Macaca fascicularis SMS Spermine synthase [A0A2K5U1T0]

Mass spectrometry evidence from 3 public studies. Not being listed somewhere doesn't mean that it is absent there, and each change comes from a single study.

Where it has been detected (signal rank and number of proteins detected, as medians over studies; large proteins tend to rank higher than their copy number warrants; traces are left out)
- spinal cord  no. 1700 of 5200 (1 study)
- liver  no. 1800 of 4300 (1 study)
- cerebral cortex  no. 2700 of 5300 (1 study)

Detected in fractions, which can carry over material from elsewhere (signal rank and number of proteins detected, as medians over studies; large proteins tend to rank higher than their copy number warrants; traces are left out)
- cerebral cortex, synaptosomes  no. 1800 of 7900 (1 study)